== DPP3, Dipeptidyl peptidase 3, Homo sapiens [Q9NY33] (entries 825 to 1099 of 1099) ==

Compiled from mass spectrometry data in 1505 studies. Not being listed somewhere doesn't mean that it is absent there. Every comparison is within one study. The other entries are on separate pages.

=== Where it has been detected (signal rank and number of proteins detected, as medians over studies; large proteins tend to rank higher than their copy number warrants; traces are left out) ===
* vertebra bone marrow: rank 2300 of 5400 (1 study)
* left atrial appendage: rank 1500 of 2200 (1 study)
* parietal cortex: rank 2000 of 3700 (1 study)
* anus: rank 1600 of 2600 (1 study)
* OV231 cells: rank 2700 of 7200 (1 study)
* heart: rank 1700 of 2800 (3 studies, 1300 to 2000)
* WM-266-4 cells: rank 1600 of 2500 (1 study)
* ES-2 cells: rank 2300 of 4800 (1 study)
* HK-2 cells: rank 2200 of 4600 (2 studies, 1300 to 3200)
* cerebellum: rank 2000 of 3700 (5 studies, 1800 to 2600)
* bile duct: rank 2300 of 4600 (1 study)
* diffuse intrinsic pontine glioma cells: rank 1700 of 2600 (1 study)
* placental villi: rank 1900 of 3200 (1 study)
* VL-17A cells: rank 2700 of 6100 (1 study)
* placental villi (Homo sapiens with Zika virus): rank 2000 of 3200 (1 study)
* motor cortex: rank 1900 of 3000 (1 study)
* dentate gyrus: rank 2500 of 4900 (1 study)
* muscle-tendon tissue: rank 2000 of 3000 (1 study)
* IGROV1 cells: rank 2600 of 5200 (1 study)
* CuFi-5 cells: rank 2400 of 3700 (1 study)
* Flp-In T-REx 293 cells: rank 3700 of 8300 (1 study)
* iPSC-derived cardioids: rank 2700 of 4600 (1 study)
* temporal cortex: rank 2800 of 4800 (2 studies)
* right atrial appendage: rank 2600 of 3900 (1 study)
* temporal lobe: rank 2500 of 3800 (1 study)
* HSMM-C3 cells: rank 2700 of 4100 (1 study)
* occipital artery: rank 2800 of 4200 (1 study)
* mammary xenograft tumor (Homo sapiens with Mus musculus): rank 3900 of 8100 (1 study)
* N/TERT-1 keratinocytes: rank 4600 of 6900 (1 study)

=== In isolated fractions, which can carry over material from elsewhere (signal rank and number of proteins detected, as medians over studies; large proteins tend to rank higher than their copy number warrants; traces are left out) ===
* LS1034 cells, culture medium: rank 92 of 5700 (1 study)
* Huh7 cells, culture medium: rank 47 of 1400 (1 study)
* Huh7 cells, cytoplasm: rank 150 of 5700 (1 study)
* DiFi cells, supermeres: rank 64 of 1100 (2 studies, 33 to 95)
* SUIT-2 cells, culture medium: rank 95 of 1900 (1 study)
* lung cancer cell lines, culture medium: rank 170 of 4100 (1 study)
* colorectal cancer cell lines, culture medium: rank 170 of 4100 (1 study)
* HNSCC cell lines, culture medium: rank 140 of 3000 (1 study)
* MDA-MB-468 cells, culture medium: rank 160 of 2400 (1 study)
* MCF-7 cells, culture medium: rank 79 of 580 (1 study)
* pancreatic ductal adenocarcinoma cells, secretome: rank 190 of 3100 (1 study)
* myotubes, culture medium: rank 180 of 2500 (1 study)
* blood, depleted of abundant proteins: rank 100 of 710 (1 study)
* fibroblasts, cytosol: rank 300 of 6100 (1 study)
* fibroblasts, cytosol (Homo sapiens with Murine respirovirus): rank 290 of 5900 (1 study)
* nasal epithelial cells, mucus: rank 250 of 4000 (1 study)
* MDA-MB-231 cells, sheddome supernatant: rank 190 of 2100 (1 study)
* MDA-MB-231 cells, culture medium: rank 220 of 2700 (3 studies, 220 to 280)
* SW480 cells, culture medium: rank 260 of 3700 (2 studies, 190 to 330)
* bronchial epithelial cells, apical secretome: rank 98 of 500 (1 study)
* pancreatic cancer cell lines, culture medium: rank 240 of 2900 (2 studies, 210 to 270)
* bronchial epithelial cells, mucus: rank 280 of 4000 (1 study)
* HaCaT cells, culture medium: rank 130 of 890 (2 studies, 130 to 140)
* HT-29 cells, culture medium: rank 210 of 2200 (1 study)
* HCC4018 cells, culture medium: rank 170 of 1500 (1 study)
* MHCC97L cells, culture medium: rank 150 of 1100 (1 study)
* endometrial stromal cells, culture medium: rank 120 of 620 (1 study)
* cancer-associated fibroblasts, culture medium: rank 320 of 4100 (1 study)
* pancreatic cancer cell lines, cell surface: rank 300 of 3600 (1 study)
* bronchoalveolar lavage fluid, depleted of abundant proteins: rank 180 of 1200 (2 studies, 170 to 190)
* PC-3 cells, extracellular vesicles: rank 320 of 3600 (1 study)
* H522 cells, culture medium: rank 200 of 1300 (1 study)
* HPDE cells, culture medium: rank 260 of 2000 (1 study)
* glioblastoma cells, culture medium: rank 280 of 2300 (2 studies, 190 to 370)
* NCI-H2081 cells, culture medium: rank 230 of 1400 (1 study)
* A431 cells, culture medium: rank 200 of 1100 (1 study)
* retina, lysis buffer extract: rank 400 of 4400 (1 study)
* IMR-90 cells, soluble fraction: rank 520 of 7100 (1 study)
* HUVEC, culture medium: rank 340 of 3100 (1 study)
* HT-29 cells, extracellular vesicles: rank 300 of 2300 (1 study)
* COLO 205 cells, culture medium: rank 290 of 2200 (1 study)
* MEG-01 cells, secretome: rank 300 of 2300 (1 study)
* Man-13 embryonic stem cells, culture medium: rank 300 of 2300 (1 study)
* H1975 cells, culture medium: rank 220 of 1200 (1 study)
* 3D bone model, culture medium: rank 310 of 2300 (1 study)
* mesenchymal stromal cells, extracellular vesicles: rank 310 of 2200 (1 study)
* Jurkat cells, extracellular vesicles: rank 450 of 4600 (1 study)
* BxPC-3 cells, culture medium: rank 340 of 2600 (1 study)
* neutrophils, cytosol: rank 270 of 1500 (1 study)
* MDA-MB-231 cells, cytosol: rank 460 of 4200 (1 study)
* AsPC-1 cells, culture medium: rank 270 of 1300 (1 study)
* HEK293F cells, cytoplasm: rank 570 of 5700 (1 study)
* keratinocytes, culture medium: rank 300 of 1600 (1 study)
* MCF7 cells, cytosol: rank 220 of 810 (1 study)
* breast cancer cell lines, culture medium: rank 290 of 1500 (1 study)
* MDA-MB-231 cells, extracellular vesicles: rank 260 of 1200 (2 studies, 220 to 300)
* Caco-2 cells, culture medium: rank 360 of 2100 (2 studies, 240 to 470)
* 16HBE14o- cells, extracellular vesicles: rank 270 of 1200 (1 study)
* THP-1 macrophages, culture medium: rank 280 of 1200 (1 study)
* KG-1a cells, SMA-resistant membranes: rank 420 of 2700 (1 study)
* seminal plasma, extracellular vesicles: rank 390 of 2200 (1 study)
* RKO cells, culture medium: rank 390 of 2200 (1 study)
* A549 cells, culture medium: rank 440 of 2900 (2 studies, 370 to 520)
* U937 cells, culture medium: rank 390 of 2100 (1 study)
* HCT116 cells, cytoplasm: rank 470 of 3000 (2 studies, 260 to 680)
* K562 cells, NP-40-soluble fraction: rank 640 of 5400 (1 study)
* 1411H cells, culture medium: rank 270 of 990 (1 study)
* blood serum, depleted of abundant proteins: rank 310 of 1200 (1 study)
* fibroblasts, culture medium: rank 370 of 1700 (1 study)
* A549 cells, late endosomes (Homo sapiens with Influenza A virus): rank 790 of 7200 (1 study)
* HCT116 cells, culture medium: rank 460 of 2400 (2 studies, 400 to 520)
* HBEC34-KT cells, culture medium: rank 350 of 1400 (1 study)
* pancreatic cancer cell lines, nucleus: rank 500 of 2800 (1 study)
* RT4 cells, amyloid fraction: rank 340 of 1300 (1 study)
* LNCaP cells, extracellular vesicles: rank 600 of 3800 (1 study)
* HT-1197 cells, amyloid fraction: rank 370 of 1500 (1 study)
* HepG2 cells, mitochondria: rank 400 of 1700 (1 study)
* MCF10A cells, extracellular vesicles: rank 460 of 2100 (1 study)
* induced pluripotent stem cells, culture medium: rank 410 of 1600 (1 study)
* adipocytes, culture medium: rank 410 of 1600 (1 study)
* HEK293 cells, culture medium: rank 520 of 2500 (1 study)
* MOLM-14 cells, extracellular vesicles: rank 560 of 2800 (1 study)
* white matter, extracellular vesicles: rank 630 of 3500 (1 study)
* PLB-985 cells, extracellular vesicles: rank 440 of 1500 (1 study)
* MIA PaCa-2 cells, soluble fraction: rank 510 of 2000 (1 study)
* PANC-1 cells, culture medium: rank 540 of 2200 (2 studies, 340 to 740)
* C-33 A cells, cytoplasm: rank 560 of 2300 (1 study)
* Caco-2 cells, extracellular vesicles: rank 490 of 1700 (1 study)
* LoVo cells, culture medium: rank 550 of 2100 (1 study)
* platelets, secretome: rank 530 of 1900 (1 study)
* iPSC-derived astrocytes, extracellular vesicles: rank 730 of 3600 (1 study)
* LAPC-4 cells, extracellular vesicles: rank 930 of 5600 (1 study)
* SW480 cells, extracellular vesicles: rank 550 of 2000 (1 study)
* engineered vascular tissue, ECM-enriched extract (guanidine): rank 1100 of 7800 (1 study)
* COLO 205 cells, extracellular vesicles: rank 590 of 2100 (1 study)
* KM12L4a cells, culture medium: rank 670 of 2700 (1 study)
* HEK293 cells, cytosol: rank 760 of 3500 (1 study)
* SiHa cells, cytoplasm: rank 600 of 2200 (1 study)
* retina, RIPA buffer extract: rank 880 of 4600 (1 study)
* engineered vascular tissue, soluble extract: rank 1200 of 8100 (1 study)
* spinal cord, synaptoneurosomes: rank 1000 of 5500 (1 study)
* blood plasma, depleted of abundant proteins: rank 650 of 2200 (2 studies, 410 to 890)
* metastatic melanoma tissue, extracellular vesicles: rank 1100 of 6000 (1 study)
* colorectal cancer organoids, culture medium: rank 890 of 3700 (1 study)
* iPSC-derived astrocytes, extracellular vesicles (Homo sapiens with JC polyomavirus): rank 890 of 3600 (1 study)
* HEK293 cells, soluble fraction: rank 1000 of 4300 (1 study)
* angular gyrus, sarkosyl-insoluble fraction: rank 1000 of 4000 (1 study)
* HEK293T cells, REEP5-positive ER membrane vesicles: rank 1000 of 3700 (1 study)
* foreskin fibroblasts, cytoplasm: rank 1300 of 5900 (1 study)
* HEK293T cells, microsomes: rank 1400 of 6400 (1 study)
* A549 cells, early endosomes (Homo sapiens with Influenza A virus): rank 1500 of 7400 (1 study)
* hippocampus, lysis buffer extract: rank 1200 of 4300 (1 study)
* 16HBE14o- cells, microvesicles (Homo sapiens with Mycobacteroides abscessus): rank 1300 of 4500 (1 study)

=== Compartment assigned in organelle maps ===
* cytosol: U2OS cells, Flp-In 293 cells, HFFF2 cells, HEK293 cells, SGBS adipocytes, SGBS preadipocytes, THP-1 cells, iNeurons, iPSC-CMs, A549 cells
* cytoplasm: MRC-5 cells, fibroblasts, liver, HCT116 cells

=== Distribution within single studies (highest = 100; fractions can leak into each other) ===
* MCF7 cells 100, LCC2 cells 74, HCC70 cells 67, HCC1187 cells 63, down to BT-549 cells 46
* MCF7 cells 100, HCC1419 cells 94, T47D cells 71, HCC1143 cells 64, down to MDA-MB-157 cells 44
* HCC2157 cells 100, MDA-MB-453 cells 81, MDA-MB-468 cells 73, MDA-MB-231 cells 72, down to HCC1599 cells 46
* ME-1 cells 100, KG-1a cells 90, SD-1 cells 65, EOL-1 cells 65, down to THP-1 cells 29
* SK-MEL-1 cells 100, A375 cells 52, G-361 cells 45, SK-MEL-3 cells 43, down to RPMI-7951 cells 22
* TT cells 100, COR-L24 cells 78, SU.86.86 cells 23, KYSE-270 cells 20
* NUGC cells 100, MKN cells 56, HFE cells 29
* Jurkat cells 100, CAL-33 cells 68, SK-N-AS cells 57, HEK293T cells 32
* SNU-387 cells 100, Huh7 cells 88, Hep3B cells 66, PLC/PRF/5 cells 35, down to HuH-6 cells 9
* NCI-H1975 cells 100, MCF7 cells 58, NCI-H2030 cells 42, Jurkat cells 33, down to K562 cells 16
* MM.1S cells extracellular vesicles 100, H929 cells extracellular vesicles 33, U266 cells extracellular vesicles 20
* AsPC-1 cells 100, SW1990 cells 94, Panc 10.05 cells 88, PANC-1 cells 73, down to MIA PaCa-2 cells 23
* SNU-387 cells 100, Huh7 cells 89, Hep3B cells 67, PLC/PRF/5 cells 35, down to Huh-6 cells 9
* NCI-H1975 cells culture medium 100, NCI-H23 cells culture medium 58, NCI-H1437 cells culture medium 45
* KURAMOCHI cells 100, NIH:OVCAR-3 cells 91, CaOV3 cells 78, SK-OV-3 cells 74, down to IGROV1 cells 35
* red blood cells 100, reticulocytes 55, bone marrow reticulocytes 38
* fractions of neural stem cells: cytosol 100, whole 100, nucleus 21
* fractions of MDA-MB-231 cells: large extracellular vesicles 100, motile vesicles 64, blebbisomes 63, small extracellular vesicles 22

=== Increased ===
* actinomycin D + nutlin-3a vs untreated [human A549 lung carcinoma cells (lysate)]: 1.8x (n=3)
* adrenocortical tumour vs normal adrenal tissue [adrenal gland tissue from children]: 1.8x (n=32)
* c9+FTLD-TDP vs healthy control [brain tissue from human donors]: 1.8x (n=10)
* triple-negative breast tumor vs matched adjacent non-tumor tissue [surgically resected breast tissue from patients with triple-negative breast cancer]: 1.7x (n=9)
* SARS-CoV-2 infection (24 h) vs mock [human Calu-3 cells]: 1.8x (n=3)
* hESC-macrophage engraftment vs no macrophages, day 3 [engineered cardiac microtissues from human embryonic stem cell-derived cardiomyocytes and fibroblasts]: 1.6x (n=7)
* day 70 vs day 0 of differentiation [human cerebral organoids derived from stem cells]: 1.4x (n=4)
* day 120 vs day 0 of differentiation [human cerebral organoids derived from stem cells]: 1.4x (n=4)
* 0.1% blood spike-in vs no blood [cerebrospinal fluid from human donors]: 11x (n=4)
* 1% blood spike-in vs no blood [cerebrospinal fluid from human donors]: 76x (n=4)
* subarachnoid hemorrhage vs control [cerebrospinal fluid from human patients]: 1.5x (n=4)
* leader vs follower subpopulation [conditioned medium of human H1299 leader subpopulation cells vs conditioned medium of human H1299 follower subpopulation cells]: 1.6x (n=4)
* 3D bioreactor vs 2D plate culture, exomeres [conditioned medium of human DiFi colorectal cancer cells]: 2.1x (n=3)
* invasive carcinoma vs FOXJ1-negative epithelium [laser-microdissected epithelial cells from human fallopian tube lesions and high-grade serous carcinoma]: 2.1x (n=6)
* gefitinib-resistant HCC827/GR vs parental HCC827 [human HCC827 lung adenocarcinoma cells]: 2.8x (n=3)
* CSC-enriched spheroids in serum-free 3D culture vs adherent parental cells in serum-containing medium [human HCT116 colorectal cancer cells]: 1.8x (n=3)
* MRPS31 knockout vs wild type [human HEK293 cells]: 1.5x (n=4)
* MG132 vs DMSO in cysteine-free medium [human HEK293T cells]: 2.1x (n=4)
* ionizing radiation-induced senescence vs proliferating cells [human hTERT RPE-1 retinal pigment epithelial cells]: 1.8x (n=4)
* day 7 vs day 0 of differentiation [human imBMEP-A immortalized bone marrow erythroid progenitor cells]: 1.9x (n=8)
* serum starvation (0.01% FBS, 1 day) vs complete medium [proliferative early-passage human IMR90 lung fibroblasts]: 1.5x (n=3)
* day 17 of differentiation vs day 0 [human induced pluripotent stem cells differentiated into keratinocytes in culture]: 1.6x (n=5)
* ATP6V1E1 knockdown vs non-targeting control [lysosomes isolated by Lyso-IP from human K562 CRISPRi cells (total lysosomal extract)]: 2x (n=3)
* chromophobe renal cell carcinoma tumour vs adjacent healthy kidney tissue [adjacent non-tumour kidney tissue from patients with chromophobe renal cell carcinoma]: 1.6x (n=10)
* differentiation day 3 (72 h) vs proliferating myoblasts (day -1) [immortalized human KM155C25 skeletal muscle satellite cells]: 1.4x (n=3)
* differentiation day 4 (96 h) vs proliferating myoblasts (day -1) [immortalized human KM155C25 skeletal muscle satellite cells]: 1.5x (n=3)
* 10 nM R1881 vs ethanol vehicle [human LNCaP cells grown in charcoal-stripped serum medium]: 1.8x (n=3)
* day 15 of differentiation vs day 0, wild type [human LUHMES cells differentiated towards neurons in culture]: 1.8x (n=3)
* palbociclib (7 days) vs DMSO, in serum-containing medium [human MDA-MB-231 breast cancer cells]: 1.7x (n=2)
* palbociclib (7 days) vs DMSO, serum-free medium for the last 24 h [human MDA-MB-231 breast cancer cells]: 1.8x (n=3)
* palbociclib (7 days) vs DMSO [serum-free culture medium of human MDA-MB-231 breast cancer cells]: 1.6x (n=3)
* radioresistant vs parental (radiosensitive) [human MDA-MB-231 triple-negative breast cancer cells]: 2.1x (n=3)
* day 10 vs day 1 of differentiation, with IGF1 [primary human myotubes differentiated in culture from skeletal muscle myoblasts in serum-free medium]: 1.6x (n=4)
* 5 uM brequinar (7 days) vs DMSO [human PaTu-8902 pancreatic cancer cells]: 1.5x (n=3)
* erythrocytes vs circulating reticulocytes [human erythrocytes isolated from peripheral blood vs human circulating reticulocytes isolated from peripheral blood]: 1.9x (n=4)
* palbociclib alone (enlarged) vs palbociclib plus Torin1 for 6 days [human RPE1 cells arrested in G1 with palbociclib]: 1.3x (n=3)
* enlarged cells vs contact-inhibited cells, both in palbociclib for 6 days [human RPE1 cells arrested in G1 with palbociclib]: 1.3x (n=3)
* differentiation for 10 days vs undifferentiated, wild type [human SH-SY5Y neuroblastoma cells]: 1.7x (n=3)
* 2 days after wounding vs 1 day after wounding [full-thickness skin biopsies from leg wounds of healthy older adults]: 1.3x (n=14)
* 7 days after wounding vs 1 day after wounding [full-thickness skin biopsies from leg wounds of healthy older adults]: 1.4x (n=14)
* TNF plus cycloheximide (24 h) vs before treatment [culture supernatant of human THP-1 cells]: 1.6x (n=4)
* PMA-differentiated M0 macrophages vs undifferentiated THP-1 monocytes [PMA-differentiated human THP-1 macrophages vs human THP-1 cells]: 1.9x (n=3)
* recipients 4 weeks after transplantation vs donors before transplantation [urine of people in living kidney transplantation]: 2x (n=23)

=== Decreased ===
* 3D culture vs 2D culture [human C3A hepatocellular carcinoma cells]: 1.5x (n=3)
* ERRα shRNA knockdown vs control shRNA [human Caki-1 clear cell renal carcinoma cells]: 1.9x (n=3)
* cortical organoids (BrainPhys medium) vs undifferentiated iPSCs [10-week cortical organoids differentiated from human induced pluripotent stem cells vs human induced pluripotent stem cells (UCLiOO017-A-1 line)]: 1.7x (n=3)
* 60 days of differentiation vs undifferentiated stem cells [human neocortex-derived neuroepithelial stem cell cultures]: 1.8x (n=3)
* 90 days of differentiation vs undifferentiated stem cells [human neocortex-derived neuroepithelial stem cell cultures]: 1.5x (n=3)
* 120 days of differentiation vs undifferentiated stem cells [human neocortex-derived neuroepithelial stem cell cultures]: 1.8x (n=2)
* V8 protease (24 h) vs vehicle control [culture medium of human HaCaT keratinocytes]: 2.1x (n=5)
* formalin fixation vs fresh-frozen, 120 min heat incubation [human HEK293 cells]: quantified only in fresh 120 min (n=4)
* PNPLA3-I148M vs wild-type PNPLA3 [human Hep3B hepatoma cells with endogenous PNPLA3 (HiBiT-tagged)]: 1.3x (n=8)
* MG132 (from 2 h after infection) vs no MG132, in vaccinia virus infection at 12 h [human HFFF-TERT fibroblasts]: 1.4x (n=3)
* narciclasine (24 h) vs DMSO [human HMC3 microglial cells]: 1.6x (n=3)
* Torin2 (24 h) vs DMSO [human HMC3 microglial cells]: 1.6x (n=3)
* day 4 vs day 0 of neuronal differentiation [H9 human embryonic stem cells differentiating into induced neurons by NGN2 induction]: 1.3x (n=2)
* day 6 vs day 0 of neuronal differentiation [H9 human embryonic stem cells differentiating into induced neurons by NGN2 induction]: 1.3x (n=2)
* day 7 of differentiation vs day 0 iPSCs [human Ff-I01 iPSCs differentiated into hepatocyte-like cells in 2D culture]: 2.1x (n=3)
* day 9 of differentiation vs day 0 iPSCs [human Ff-I01 iPSCs differentiated into hepatocyte-like cells in 2D culture]: 1.8x (n=3)
* day 11 of differentiation vs day 0 iPSCs [human Ff-I01 iPSCs differentiated into hepatocyte-like cells in 2D culture]: 2.4x (n=3)
* day 13 of differentiation vs day 0 iPSCs [human Ff-I01 iPSCs differentiated into hepatocyte-like cells in 2D culture]: 2.4x (n=3)
* day 17 of differentiation vs day 0 iPSCs [human Ff-I01 iPSCs differentiated into hepatocyte-like cells in 2D culture]: 3.4x (n=2)
* RUNX1 depletion vs control [RNA-crosslinked protein interphase (OOPS) from human KU812 cells]: 1.6x (n=3)
* day 18 vs day 0 of neuronal induction, 3D culture [human ReNcell neural stem cells differentiated into neurons]: 1.5x (n=2)
* ST8Sia2 siRNA silencing vs transfection reagent alone, both infected with T. cruzi [human SH-SY5Y neuroblastoma cells infected with Trypanosoma cruzi]: 1.6x (n=3)
* retinoic acid in 10% FBS for 6 days vs undifferentiated [human SH-SY5Y neuroblastoma cells]: 1.6x (n=3)
* oxaliplatin vs untreated, both with OGT knockdown [human SW620 colorectal cancer cells]: 2.8x (n=3)
* U266 EVs vs MM.1s EVs [extracellular vesicles from human U266 multiple myeloma cells vs extracellular vesicles from human MM.1s multiple myeloma cells]: 4.9x (n=3)
* CPSF6 knockdown vs non-silencing control, both at 39 °C [human U-2 OS osteosarcoma cells]: 1.6x (n=4)
* TNF plus Smac mimetic plus IDN-6556 (7 h) vs untreated [culture supernatant of human U937 cells]: 2.1x (n=4)

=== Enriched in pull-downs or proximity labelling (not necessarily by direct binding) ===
* BioID2-CLUH vs GFP-BioID2 [streptavidin pull-downs of biotinylated proteins from human HCT116 cells]: 4.8x (n=3)
* EV RNA-tagged pull-down vs control, 3 h co-incubation [RNA-binding protein pull-downs from human Jurkat T cells co-incubated with EVs from RBE cells]: 4.6x (n=3)
* OB-b3 probe (1 µM) vs null probe (20 µM) [biotin-azide Neutravidin pull-downs of photo-crosslinked probe-labelled proteins from human SJSA-1 cells]: 2.4x (n=4)
* OB-b3 probe vs parent compound OB-b alone [streptavidin-type (NeutrAvidin) enrichment of probe-labelled proteins from human SJSA-1 cells]: quantified only in probe (n=4)
* anti-SUMO2/3 IP vs control IgG IP, in SENP3 knockout cells [immunoprecipitates from human U2OS cells]: 2.7x (n=3)
* endocytosed biotinylated capture vs control capture, hypoxia [streptavidin pull-downs from human U87MG glioma cells]: quantified only in Endocytosed hypoxia (n=3)

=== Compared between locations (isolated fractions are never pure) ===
* late vs early endosomes, infected without amphotericin B [Homo sapiens A549 cells]: 2.3x higher (n=3)
* blood outgrowth endothelial cells vs umbilical vein endothelial cells, both untreated [Homo sapiens]: 1.6x higher (n=3)
* density fraction 4 (endo-lysosomal-enriched EVs) vs fraction 1 (plasma membrane-enriched EVs) [extracellular vesicles isolated by density gradient from postmortem brain tissue of individuals with Alzheimer's disease]: 2.3x lower (n=8)
* density fraction 8 vs fraction 1 [extracellular vesicles isolated by density gradient from postmortem brain tissue of individuals with Alzheimer's disease]: 2.8x lower (n=5)
* CAF secretome vs colorectal cancer cell secretome [Homo sapiens culture medium]: 1.4x lower (n=9)
* nucleus vs cytosol, resting cells [Homo sapiens CD4+ T cells]: 5x lower (n=3)
* membrane/organelle fraction vs cytosol, resting cells [Homo sapiens CD4+ T cells]: 3.5x lower (n=3)
* CD8+ T cells vs B cells [Homo sapiens]: 1.6x lower (n=4)
* isolated cerebral vessels vs bulk cortical tissue [cortical brain tissue of healthy adult humans]: 5.5x lower (n=4)
* nucleus vs cytoplasm in mock-infected cells [Homo sapiens cultured cells]: 23x lower (n=4)
* exomeres vs extracellular vesicle pellet, 2D culture [conditioned medium of human DiFi colorectal cancer cells]: 4.4x higher (n=3)
* supermeres vs extracellular vesicle pellet, 2D culture [conditioned medium of human DiFi colorectal cancer cells]: 10x higher (n=3)
* fibroblastic foci vs IPF alveoli [laser-capture microdissected formalin-fixed lung tissue from humans]: 1.7x lower (n=12)
* HLE cells vs PH5CH hepatocytes [Homo sapiens]: 1.5x lower (n=3)
* HT-29 cells vs iPSCs [Homo sapiens]: 1.4x higher (n=3)
* Huh-7 Lunet hepatoma cells vs HEK293 cells [Homo sapiens]: 12x higher (n=4)
* hiPS cells vs HEK293 cells, both carrying inducible KRAB-dCas9 [Homo sapiens]: 1.9x higher (n=3)
* neurites vs somata, wild-type ZNF804A [Homo sapiens iPSC-derived cortical neurons]: 1.6x higher (n=5)
* KURAMOCHI vs OVSAHO cells [Homo sapiens]: 1.6x higher (n=6)
* MCF-7 vs HEK293 cells [Homo sapiens]: 4.2x higher (n=3)
* MoVes vs small EVs [extracellular vesicles from human MDA-MB-231 breast cancer cells]: 3x higher (n=3)
* extracellular vesicle fraction vs soluble factor fraction [serum-free conditioned medium of human MRC5 lung fibroblasts]: 5.4x lower (n=5)
* nucleus vs whole cell input [human neural stem cells]: 3.8x lower (n=4)
* nucleus vs cytosol [human neural stem cells]: 4.5x lower (n=4)
* islets vs exocrine tissue, non-pregnant [Homo sapiens]: 1.5x lower (n=6)
* PC3 vs 22RV1 cells, both vehicle controls in full medium [Homo sapiens]: 3.6x higher (n=2)
* red blood cells vs dermal interstitial fluid [Homo sapiens]: 9.6x higher (n=5)
* SCC-25 cells vs HSC-6 cells [Homo sapiens]: 2.3x lower (n=3)
* skull vs pelvis [Homo sapiens]: 1.7x higher (n=15)
* small extracellular vesicles vs cell lysate [human SW480 colorectal cancer cells]: 1.7x lower (n=3)
* small membrane-bound remnants vs cell lysate [human SW480 colorectal cancer cells]: 2.7x lower (n=3)
* small extracellular vesicles vs cell lysate [human SW620 colorectal cancer cells]: 1.6x lower (n=3)
* small membrane-bound remnants vs cell lysate [human SW620 colorectal cancer cells]: 2.2x lower (n=3)
* white matter vs cortex in control brain [laser-microdissected formalin-fixed post-mortem human brain tissue]: 2.9x higher (n=3)

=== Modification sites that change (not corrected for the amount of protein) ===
* K202 acetylation (Q9NY33): HDAC3 knockout with catalytically inactive HDAC3 vs wild type [human HAP1 cells]: 1.6x lower (n=3)
* K342 acetylation (Q9NY33): HDAC3 knockout with catalytically inactive HDAC3 vs wild type [human HAP1 cells]: 1.6x lower (n=3)
* Y6 phosphotyrosine (Q9NY33): ETC-159 (56 h) vs vehicle [orthotopic xenograft tumours of human HPAF-II pancreatic cancer cells in NSG mice]: 1.9x higher (n=5)